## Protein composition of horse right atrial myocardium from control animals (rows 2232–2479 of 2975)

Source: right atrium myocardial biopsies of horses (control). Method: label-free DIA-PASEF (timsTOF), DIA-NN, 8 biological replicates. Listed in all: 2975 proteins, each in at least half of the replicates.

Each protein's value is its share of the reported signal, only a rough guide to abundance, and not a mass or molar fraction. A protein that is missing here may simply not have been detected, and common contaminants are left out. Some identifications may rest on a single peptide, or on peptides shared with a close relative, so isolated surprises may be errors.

rank	symbol	name	amount (ppm)
2232	MMACHC	Isoform of F6U012, Cyanocobalamin reductase / alkylcobalamin dealkylase	21
2233	ILKAP	Isoform of A0A5F5PR48, ILK associated serine/threonine phosphatase	21
2234	EIF1AX	Isoform of A0A5F5Q387, Eukaryotic translation initiation factor 4C	21
2235	PTS	Isoform of F6VDI5, 6-pyruvoyltetrahydropterin synthase	21
2236	PTPN7	Isoform of F6XG47, protein-tyrosine-phosphatase	21
2237	SUB1	Isoform of A0A5F5PJ04, Activated RNA polymerase II transcriptional coactivator p15	21
2238	TAPBP	Isoform of F6T753, TAP binding protein	21
2239	C1QA	Isoform of A0A9L0RPF6, Complement C1q A chain	21
2240	EPN1	Isoform of F6TPZ7, Epsin 1	21
2241	ALDH18A1	Isoform of A0A9L0T4P7, Aldehyde dehydrogenase 18 family member A1	21
2242	PABPN1	Poly(A) binding protein nuclear 1	20
2243	TOMM20	Translocase of outer mitochondrial membrane 20	20
2244	RABEP1	Isoform of A0A9L0TQ99, Rabaptin, RAB GTPase binding effector protein 1	20
2245	AHCYL1	Isoform of A0A3Q2LCZ6, Adenosylhomocysteinase like 1	20
2246	CTSV	Isoform of F7BPX8, Cathepsin V	20
2247	SRR	Serine racemase	20
2248	CCDC43	Coiled-coil domain containing 43	20
2249	PLIN4	Perilipin 4	20
2250	AASDHPPT	L-aminoadipate-semialdehyde dehydrogenase-phosphopantetheinyl transferase	20
2251	DCPS	Isoform of F6RH25, Decapping enzyme, scavenger	20
2252	AP2M1	Isoform of A0A5F5PGP7, AP-2 complex subunit mu	20
2253	CPQ	Isoform of A0A9L0SPE8, Carboxypeptidase Q	20
2254	COPZ2	Isoform of A0A9L0S7Y4, Coatomer subunit zeta	20
2255	EEF2K	Isoform of F6T489, Eukaryotic elongation factor 2 kinase	20
2256	TFRC	Transferrin receptor protein 1	20
2257	ZFAND2B	Zinc finger AN1-type containing 2B	20
2258	CCDC25	Isoform of A0A9L0RNQ9, Coiled-coil domain-containing protein 25	20
2259	BCS1L	Isoform of A0A9L0S3Y5, BCS1 homolog, ubiquinol-cytochrome c reductase complex chaperone	20
2260	DDX3X	RNA helicase	20
2261	MRPL33	Isoform of A0A9L0RX38, Large ribosomal subunit protein bL33m	20
2262	NPC2	Isoform of F7CIW5, NPC intracellular cholesterol transporter 2	20
2263	RNASET2	Ribonuclease T2	20
2264	SPARC	Isoform of F7APH4, SPARC	20
2265	MRPS7	Mitochondrial ribosomal protein S7	20
2266	IVNS1ABP	Influenza virus NS1A binding protein	20
2267	SEPHS1	Isoform of F7CD67, Selenophosphate synthetase 1	20
2268	ITGA1	Integrin subunit alpha 1	20
2269	BSG	Basigin	20
2270	ARCN1	Isoform of A0A5F5PT82, Coatomer subunit delta	20
2271	ENAH	Isoform of A0A3Q2KVA7, ENAH actin regulator	20
2272	BCAP31	B-cell receptor-associated protein	20
2273	ITGB2	Isoform of A0A5F5PT22, Integrin subunit beta 2	20
2274	CTNND1	Catenin delta 1	20
2275	WDR37	WD repeat domain 37	20
2276	NUBPL	Isoform of A0A9L0TPR5, NUBP iron-sulfur cluster assembly factor, mitochondrial	20
2277	PPIP5K2	Inositol hexakisphosphate and diphosphoinositol-pentakisphosphate kinase	20
2278	PYCR3	Pyrroline-5-carboxylate reductase	19
2279	RP2	Isoform of A0A9L0SHH2, Protein XRP2	19
2280	CCAR2	Cell cycle and apoptosis regulator 2	19
2281	SPR	Sepiapterin reductase	19
2282	CAB39	Isoform of A0A9L0R8V1, Calcium binding protein 39	19
2283	MRPL30	Isoform of A0A9L0T6I3, Mitochondrial ribosomal protein L30	19
2284	RAB11FIP5	Isoform of F7DA24, RAB11 family interacting protein 5	19
2285	VLDLR	Isoform of A0A3Q2LHA8, Very low density lipoprotein receptor	19
2286	HMOX2	heme oxygenase (biliverdin-producing)	19
2287	ALDH1L2	Isoform of F6YQB7, Aldehyde dehydrogenase 1 family member L2	19
2288	NRDC	Isoform of A0A9L0S5G7, Nardilysin convertase	19
2289	AAMP	Angio associated migratory cell protein	19
2290	CHMP2B	Charged multivesicular body protein 2B	19
2291	EDF1	Endothelial differentiation related factor 1	19
2292	DENR	Density-regulated protein	19
2293	GBA1	Isoform of F6WDY8, Glucosylceramidase	19
2294	CAPZA1	Isoform of F6WWW7, Capping actin protein of muscle Z-line subunit alpha 1	19
2295	RPL3L	Isoform of F6TCN4, Ribosomal protein L3 like	19
2296	NRP1	Neuropilin	19
2297	PI16	Peptidase inhibitor 16	19
2298	SORT1	Sortilin 1	19
2299	TRA2A	Transformer 2 alpha homolog	19
2300	NIBAN1	Isoform of A0A9L0THA7, Niban apoptosis regulator 1	19
2301	CLNS1A	Isoform of A0A9L0RRB2, Chloride nucleotide-sensitive channel 1A	19
2302	CCDC13	Isoform of A0A3Q2I488, Coiled-coil domain containing 13	19
2303	CARM1	Histone-arginine methyltransferase CARM1	19
2304	THUMPD1	THUMP domain containing 1	19
2305	MDP1	Isoform of F7AA29, Magnesium dependent phosphatase 1	19
2306	IGFBP6	Insulin like growth factor binding protein 6	19
2307	SYNRG	Isoform of A0A5F5PMV1, Synergin gamma	19
2308	DCTD	dCMP deaminase	19
2309	BOLA3	BolA family member 3	19
2310	PRRC1	Proline rich coiled-coil 1	19
2311	SARNP	Isoform of A0A5F5PZJ1, SAP domain containing ribonucleoprotein	19
2312	MRPL48	Isoform of A0A9L0SIA4, Mitochondrial ribosomal protein L48	19
2313	EIF2A	Isoform of F6PZJ0, Eukaryotic translation initiation factor 2A	19
2314	MYOT	Isoform of A0A9L0SLA5, Myotilin	19
2315	ILVBL	2-hydroxyacyl-CoA lyase 2	19
2316	EIF6	Eukaryotic translation initiation factor 6	19
2317	ATAD1	Isoform of A0A9L0SYX6, ATPase family AAA domain containing 1	19
2318	MRPL22	Isoform of F6QBM1, Large ribosomal subunit protein uL22m	18
2319	ANK1	Isoform of A0A3Q2H0W2, Ankyrin 1	18
2320	NT5C3A	Isoform of F6U9S9, 5'-nucleotidase, cytosolic IIIA	18
2321	RBBP4	RB binding protein 4, chromatin remodeling factor	18
2322	DRA	MHC class II DR alpha chain	18
2323	SELENOW	Selenoprotein W	18
2324	ANKRD2	Isoform of F6Y1S2, Ankyrin repeat domain 2	18
2325	ARPC5	Isoform of F7B570, Actin-related protein 2/3 complex subunit 5	18
2326	RPL8	Isoform of A0A3Q2I3Z7, Large ribosomal subunit protein uL2	18
2327	CD63	Isoform of F7CEQ2, Tetraspanin	18
2328	PDCD6	Programmed cell death 6	18
2329	B3GLCT	Isoform of A0A5F5Q449, Beta 3-glucosyltransferase	18
2330	LOC111772382	Large ribosomal subunit protein uL1m	18
2331	PIK3R4	Isoform of A0A3Q2H612, non-specific serine/threonine protein kinase	18
2332	GNS	N-acetylglucosamine-6-sulfatase	18
2333	COA5	Cytochrome c oxidase assembly factor 5	18
2334	DYNLT3	Dynein light chain Tctex-type 3	18
2335	RPL19	Isoform of A0A9L0T8M5, Uncharacterized protein	18
2336	GFPT2	glutamine--fructose-6-phosphate transaminase (isomerizing)	18
2337	ABCB10	ATP binding cassette subfamily B member 10	18
2338	OGT	Isoform of F6Z4I6, UDP-N-acetylglucosamine--peptide N-acetylglucosaminyltransferase 110 kDa subunit	18
2339	SPARCL1	Isoform of F6Z1X6, SPARC like 1	18
2340	CTSS	Cathepsin S	18
2341	COL3A1	Isoform of A0A9L0T3T3, Collagen type III alpha 1 chain	18
2342	HDLBP	High density lipoprotein binding protein	18
2343	PYCARD	Isoform of F6RLH2, PYD and CARD domain containing	18
2344	FLOT1	Flotillin	18
2345	CYB5B	Isoform of F7CC72, Cytochrome b5 type B	18
2346	COPE	Isoform of F6Z2I1, Coatomer subunit epsilon	18
2347	NADSYN1	Isoform of A0A9L0SXH4, NAD synthetase 1	18
2348	MRPL18	Mitochondrial ribosomal protein L18	18
2349	KLHL31	Isoform of F6ZS05, Kelch like family member 31	18
2350	GGPS1	Isoform of F6SQ75, Geranylgeranyl diphosphate synthase 1	18
2351	WDR45B	WD repeat domain 45B	18
2352	STAMBP	Isoform of A0A9L0R114, STAM binding protein	18
2353	PKP2	Plakophilin 2	18
2354	HERC4	Isoform of F6QI34, HECT and RLD domain containing E3 ubiquitin protein ligase 4	18
2355	SDC2	Isoform of A0A9L0R6E9, Syndecan	17
2356	GJA1	Gap junction protein	17
2357	ITGA6	Isoform of A0A9L0SUH9, Integrin subunit alpha 6	17
2358	CLPB	Isoform of A0A5F5Q008, Caseinolytic mitochondrial matrix peptidase chaperone subunit B	17
2359	COPS7A	Isoform of A0A9L0TN78, COP9 signalosome subunit 7A	17
2360	CADM4	Isoform of A0A9L0TNQ1, Cell adhesion molecule 4	17
2361	LNPEP	Isoform of A0A9L0TDM5, Leucyl and cystinyl aminopeptidase	17
2362	RAB39A	Isoform of F6XUT5, RAB39A, member RAS onco family	17
2363	DNAJA1	Isoform of A0A9L0TLS7, DnaJ heat shock protein family (Hsp40) member A1	17
2364	GLIPR2	GLI pathosis related 2	17
2365	RPS6KA3	Isoform of A0A9L0RJJ0, Ribosomal protein S6 kinase	17
2366	ATG7	Isoform of A0A3Q2LU36, Ubiquitin-like modifier-activating enzyme ATG7	17
2367	GABARAPL2	Isoform of A0A9L0S8G4, GABA type A receptor associated protein like 2	17
2368	CHMP3	Isoform of A0A9L0TRC0, Charged multivesicular body protein 3	17
2369	SORBS3	Isoform of F6SP93, Sorbin and SH3 domain containing 3	17
2370	A0A9L0R0X0	WD repeat domain 45B	17
2371	NME3	Nucleoside diphosphate kinase	17
2372	TUT7	Isoform of A0A3Q2GWX2, Terminal uridylyl transferase 7	17
2373	GSPT2	G1 to S phase transition 2	17
2374	COX6A1	Cytochrome c oxidase subunit	17
2375	DNAJC11	Isoform of A0A3Q2H4J2, DnaJ heat shock protein family (Hsp40) member C11	17
2376	DGUOK	Deoxyguanosine kinase	17
2377	EFTUD2	Isoform of F6VUI6, Elongation factor Tu GTP binding domain containing 2	17
2378	ABI3	Isoform of A0A9L0SCC2, ABI family member 3	17
2379	LOC100067649	CN hydrolase domain-containing protein	17
2380	BCKDK	Isoform of A0A3Q2GSP2, Branched chain keto acid dehydrogenase kinase	17
2381	HEXA	Isoform of F6T7J1, Beta-hexosaminidase	17
2382	ALOXE3	Arachidonate lipoxygenase 3	17
2383	PAK2	Isoform of F6W0E0, P21 (RAC1) activated kinase 2	17
2384	PAM16	Presequence translocase associated motor 16	17
2385	MTX2	Isoform of A0A9L0SY25, Metaxin 2	17
2386	OPA3	Isoform of F7A1N9, Outer mitochondrial membrane lipid metabolism regulator OPA3	17
2387	TSR2	Pre-rRNA-processing protein TSR2 homolog	17
2388	AGO1	Argonaute RISC component 1	17
2389	LSM4	Isoform of A0A9L0TJJ8, U6 snRNA-associated Sm-like protein LSm4	17
2390	RPL9	Isoform of A0A9L0RMS9, Large ribosomal subunit protein uL6	17
2391	FER1L5	Isoform of A0A3Q2H5Y9, Fer-1 like family member 5	17
2392	PRAM1	PML-RARA regulated adaptor molecule 1	17
2393	SENP8	SUMO peptidase family member, NEDD8 specific	16
2394	RAB1A	Isoform of A0A3Q2KRL5, RAB1A, member RAS onco family	16
2395	RPS15A	40S ribosomal protein S15a	16
2396	SEC23IP	SEC23 interacting protein	16
2397	A0A3Q2L058	Ig-like domain-containing protein	16
2398	PPP3R1	Isoform of A0A3Q2H6M8, Protein phosphatase 3 regulatory subunit B, alpha	16
2399	UBE2I	Ubiquitin conjugating enzyme E2 I	16
2400	TJP2	Isoform of A0A3Q2HXA2, Tight junction protein 2	16
2401	SCO2	Synthesis of cytochrome C oxidase 2	16
2402	ELAC2	ElaC ribonuclease Z 2	16
2403	WDR54	WD repeat domain 54	16
2404	HBS1L	Isoform of A0A9L0RHR0, HBS1-like protein	16
2405	OSBPL9	Isoform of A0A9L0RIJ2, Oxysterol-binding protein	16
2406	LOC106781327	Isoform of A0A9L0T441, Equ c 2 allergen	16
2407	MRPS23	Mitochondrial ribosomal protein S23	16
2408	TXNRD3	Thioredoxin reductase 3	16
2409	RUNDC1	Isoform of A0A9L0TKP9, 60S ribosomal protein L27	16
2410	NUBP1	Isoform of F6T7P0, Cytosolic Fe-S cluster assembly factor NUBP1	16
2411	RANBP3	Isoform of A0A3Q2H7Y4, RAN binding protein 3	16
2412	C1H1orf198	Chromosome 1 C1orf198 homolog	16
2413	NEFM	Isoform of F6ZB48, Neurofilament medium chain	16
2414	CAPN3	Isoform of A0A5F5Q268, Calpain-3	16
2415	MRPL40	Mitochondrial ribosomal protein L40	16
2416	LOC100073089	SMB domain-containing protein	16
2417	TIMP2	Isoform of F7BEE7, TIMP metallopeptidase inhibitor 2	16
2418	NDUFAF7	NADH:ubiquinone oxidoreductase complex assembly factor 7	16
2419	ATXN2	Ataxin 2	16
2420	H1-2	H1.2 linker histone, cluster member	16
2421	CUL2	Isoform of A0A9L0TEB6, Cullin 2	16
2422	FBXL8	F-box and leucine rich repeat protein 8	16
2423	ERH	Isoform of A0A9L0R477, ERH mRNA splicing and mitosis factor	16
2424	CASP3	Isoform of F7A730, Caspase 3	16
2425	MTCH1	Mitochondrial carrier 1	16
2426	ARF6	ADP-ribosylation factor 6	16
2427	ITSN1	Isoform of F7BIS4, Intersectin 1	16
2428	TMEM11	Transmembrane protein 11	16
2429	ARFGAP1	ADP ribosylation factor GTPase activating protein 1	16
2430	SNX9	Isoform of A0A9L0SRS6, Sorting nexin	16
2431	PARVA	Parvin alpha	16
2432	ABI1	Abl interactor 1	16
2433	A0A3Q2KW46	Ferritin	16
2434	TCEA2	Transcription elongation factor A2	16
2435	STT3A	Isoform of A0A9L0T7F4, dolichyl-diphosphooligosaccharide--protein glycotransferase	16
2436	MAPKAPK2	Isoform of F6X3P7, non-specific serine/threonine protein kinase	16
2437	LOC100059994	Isoform of A0A5F5PI45, Ig-like domain-containing protein	15
2438	YBX1	Isoform of A0A9L0T6U4, Y-box binding protein 1	15
2439	PRXL2A	Isoform of A0A3Q2HK42, Peroxiredoxin like 2A	15
2440	RPL13A	Isoform of A0A9L0SLN1, Ribosomal protein L13a	15
2441	PSMB10	Proteasome subunit beta	15
2442	ARF4	ADP ribosylation factor 4	15
2443	DYNC1LI2	Isoform of A0A9L0RYK1, Dynein light intermediate chain	15
2444	AIMP2	Isoform of F7D5D9, Aminoacyl tRNA synthase complex-interacting multifunctional protein 2	15
2445	MRPL57	Mitochondrial ribosomal protein L57	15
2446	MAPK9	Isoform of A0A9L0TTG2, Stress-activated protein kinase JNK	15
2447	A0A3Q2H7D5	Nudix hydrolase domain-containing protein	15
2448	SGCD	Isoform of A0A9L0R0W5, Sarcoglycan delta	15
2449	AHSP	Alpha hemoglobin stabilizing protein	15
2450	BSDC1	Isoform of A0A9L0R7X2, BSD domain containing 1	15
2451	GARIN5B	Isoform of F7BGV3, Golgi associated RAB2 interactor family member 5B	15
2452	DCAF6	Isoform of A0A3Q2HBZ0, DDB1 and CUL4 associated factor 6	15
2453	ZBTB8OS	Zinc finger and BTB domain containing 8 opposite strand	15
2454	SQSTM1	Sequestosome 1	15
2455	TRMT10C	tRNA methyltransferase 10 homolog C	15
2456	AGPS	Isoform of A0A9L0TT61, Alkylglycerone-phosphate synthase	15
2457	MRPS2	Mitochondrial ribosomal protein S2	15
2458	LOC111770964	BTB domain-containing protein	15
2459	GPD2	Isoform of A0A9L0TKA5, Glycerol-3-phosphate dehydrogenase	15
2460	HDGFL2	Isoform of A0A3Q2L8N9, HDGF like 2	15
2461	MCFD2	Isoform of F7DNX7, Multiple coagulation factor deficiency 2, ER cargo receptor complex subunit	15
2462	PARS2	Prolyl-tRNA synthetase 2, mitochondrial	15
2463	PECAM1	Isoform of A0A9L0SKG7, Platelet and endothelial cell adhesion molecule 1	15
2464	DPH5	Isoform of F7AIU7, Diphthamide biosynthesis 5	15
2465	RBP2	Retinol binding protein 2	15
2466	VWA1	Isoform of A0A9L0SYE1, von Willebrand factor A domain containing 1	15
2467	RUVBL1	Isoform of A0A9L0RH46, RuvB-like helicase	15
2468	SSC5D	Isoform of A0A9L0TGE4, Scavenger receptor cysteine rich family member with 5 domains	15
2469	PARVB	Isoform of F6VS59, Parvin beta	15
2470	SYN1	Isoform of F6XVE9, Synapsin I	15
2471	SLC25A46	Solute carrier family 25 member 46	15
2472	L1CAM	Isoform of A0A9L0TM07, L1 cell adhesion molecule	15
2473	C7H11orf54	Isoform of A0A9L0RJN7, Chromosome 7 C11orf54 homolog	15
2474	PPCS	Phosphopantothenoylcysteine synthetase	15
2475	IGBP1	Immunoglobulin binding protein 1	15
2476	DPYSL5	Dihydropyrimidinase like 5	15
2477	RAB35	Isoform of A0A9L0SEM2, RAB35, member RAS onco family	15
2478	BCL2L13	Isoform of F6QLG3, BCL2 like 13	15
2479	PPP1R8	Isoform of F6YTY2, Protein phosphatase 1 regulatory subunit 8	15